== Early quizartinib response of the proteome in mouse Ba/F3 cells with FLT3-ITD in the kinase domain ==

Mouse Ba/F3 pro-B cells were made dependent on FLT3 carrying an internal tandem duplication in the first tyrosine kinase domain. This variant responds poorly to FLT3 inhibitors. Cells were exposed to 20 nM quizartinib for 1.5 hours and compared with untreated cells.

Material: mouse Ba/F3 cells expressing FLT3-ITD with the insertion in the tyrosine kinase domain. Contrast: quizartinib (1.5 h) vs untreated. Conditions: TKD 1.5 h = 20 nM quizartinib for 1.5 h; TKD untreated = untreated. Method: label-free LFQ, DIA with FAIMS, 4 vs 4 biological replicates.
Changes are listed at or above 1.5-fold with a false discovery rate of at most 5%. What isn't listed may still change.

Of 4669 proteins compared, none was higher and 1 lower in “TKD 1.5 h” than in “TKD untreated”.

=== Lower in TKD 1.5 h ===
gene,accession,name,fold_change
Kdm5b,Q80Y84,Lysine-specific demethylase 5B,3.2x

The histone demethylase Kdm5b falls about 3-fold within 1.5 hours of treatment.